# si:dkey-222n6.2, Si:dkey-222n6.2, Danio rerio [F1Q4X3]

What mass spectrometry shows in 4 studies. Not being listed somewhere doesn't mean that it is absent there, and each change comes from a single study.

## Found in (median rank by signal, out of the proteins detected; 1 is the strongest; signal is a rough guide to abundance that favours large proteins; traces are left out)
larval trunk | #1100 of 5700 (1 study)
embryo | #1200 of 4600 (2 studies, 800 to 1600)
larva | #2200 of 6000 (1 study)